== Ccdc177 – Coiled-coil domain containing 177 in Rattus norvegicus ==

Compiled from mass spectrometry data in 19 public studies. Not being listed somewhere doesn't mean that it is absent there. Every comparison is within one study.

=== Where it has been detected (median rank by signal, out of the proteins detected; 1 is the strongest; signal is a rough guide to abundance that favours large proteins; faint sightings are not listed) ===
cortical neurons  #1500 of 4700 (1 study)
nucleus accumbens  #2200 of 5900 (2 studies, 2100 to 2300)
frontal cortex  #2400 of 5800 (2 studies, 1900 to 2800)
medial prefrontal cortex  #2100 of 4500 (1 study)
hippocampus  #2200 of 4400 (7 studies, 1600 to 3000)
brain  #2100 of 3900 (3 studies, 1900 to 2200)
neocortex  #1900 of 3300 (1 study)
medial amygdala  #2600 of 4500 (1 study)
cerebellum molecular layer  #2800 of 5100 (1 study)
cerebral cortex  #2700 of 3900 (1 study)

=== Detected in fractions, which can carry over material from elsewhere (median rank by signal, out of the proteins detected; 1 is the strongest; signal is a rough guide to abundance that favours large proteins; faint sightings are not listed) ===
frontal cortex, synaptosomes  #1700 of 6700 (1 study)

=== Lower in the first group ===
doxorubicin vs saline [hearts of young Sprague-Dawley rats, males and females pooled]: 3.7-fold (n=6)

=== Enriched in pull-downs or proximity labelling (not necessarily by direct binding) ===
Lys63-ubiquitin pull-down vs control pull-down [pull-downs from primary rat cortical neuron cultures]: 7.3-fold (n=3)